# sucC Succinate--CoA ligase [ADP-forming] subunit beta in Campylobacter jejuni

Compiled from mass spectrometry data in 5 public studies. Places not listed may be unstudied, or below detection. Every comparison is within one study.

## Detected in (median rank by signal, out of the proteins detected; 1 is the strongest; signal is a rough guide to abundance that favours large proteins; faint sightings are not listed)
- cultured cells  rank 23 of 1100 (3 studies, 2 to 31)
- cultured cells (Campylobacter jejuni with Lactococcus lactis)  rank 32 of 170 (1 study)

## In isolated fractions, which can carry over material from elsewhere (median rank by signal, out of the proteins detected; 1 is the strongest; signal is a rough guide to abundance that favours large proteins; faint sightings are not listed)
- cultured cells, periplasm  rank 20 of 330 (1 study)